## Hyperosmolality-gated Ca2+ permeable channel 1.2 (OSCA1.2), Arabidopsis thaliana

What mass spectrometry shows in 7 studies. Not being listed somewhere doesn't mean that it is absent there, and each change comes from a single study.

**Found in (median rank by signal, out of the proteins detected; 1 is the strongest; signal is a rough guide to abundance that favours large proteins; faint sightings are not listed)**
- root — rank 2400 of 6600 (3 studies, 2300 to 3100)

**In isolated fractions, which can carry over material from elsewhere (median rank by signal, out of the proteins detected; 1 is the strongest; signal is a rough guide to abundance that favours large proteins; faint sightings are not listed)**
- root, plasma membrane — rank 800 of 4800 (1 study)

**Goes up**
- nitrogen starvation vs control with nitrogen, in Arabidopsis thaliana Col-0 plants: 3× (n=4)

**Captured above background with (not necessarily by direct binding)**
- CASP1-TurboID vs cytosolic TurboID, in streptavidin pull-downs from roots of Arabidopsis thaliana seedlings fed biotin: quantified only in CASP1-TurboID (n=3)

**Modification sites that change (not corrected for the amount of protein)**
- T750 phosphorylation (Q5XEZ5): phosphate vs phosphate-starved, in Arabidopsis thaliana suspension cell cultures: 3.6× lower (n=4)